# nduf-9 – NADH dehydrogenase [ubiquinone] 1 alpha subcomplex subunit 9, mitochondrial, Caenorhabditis elegans

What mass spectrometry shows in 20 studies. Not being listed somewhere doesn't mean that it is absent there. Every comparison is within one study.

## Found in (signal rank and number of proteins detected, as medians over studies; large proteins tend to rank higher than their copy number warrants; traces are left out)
young adult: rank 420 of 3000 (2 studies, 390 to 450)
intestine: rank 360 of 2100 (1 study)
whole organism: rank 600 of 4300 (4 studies, 460 to 800)
gonad: rank 460 of 2500 (1 study)
whole animal: rank 650 of 4700 (4 studies, 450 to 1400)
L4 larva: rank 440 of 1700 (1 study)
whole body: rank 400 of 1200 (3 studies, 380 to 480)
adult worm: rank 660 of 2100 (1 study)

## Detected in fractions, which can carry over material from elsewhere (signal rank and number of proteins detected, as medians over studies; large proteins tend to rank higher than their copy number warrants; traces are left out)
whole animal, polysomes: rank 230 of 2900 (1 study)
whole animal, insoluble fraction: rank 420 of 3900 (1 study)
whole-animal lysate, insoluble fraction: rank 590 of 2700 (1 study)

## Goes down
adult day 10 vs adult day 1, in single whole adult Caenorhabditis elegans worms: 1.6-fold (n=10)
added Sip1 vs no added chaperone, in soluble fraction of lysate from non-synchronized hsp-17 deletion Caenorhabditis elegans heated at 37 °C: 1.7-fold (n=4)

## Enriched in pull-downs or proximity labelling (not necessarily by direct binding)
anti-Lys48-linked polyubiquitin IP vs anti-FLAG control IP, in immunoprecipitates from wild-type Caenorhabditis elegans at day 5 of adulthood: quantified only in K48 polyUb IP (n=3)
ENDU-2::EGFP pull-down vs control pull-down, in anti-GFP immunoprecipitates from Caenorhabditis elegans animals: quantified only in ENDU-2 IP (n=2)

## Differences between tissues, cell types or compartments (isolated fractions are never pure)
gonad vs intestine, single-worm tissue, in Caenorhabditis elegans: 1.7-fold lower (n=6)
gonad vs intestine, tissue pooled from five worms, in Caenorhabditis elegans: 2.5-fold lower (n=4)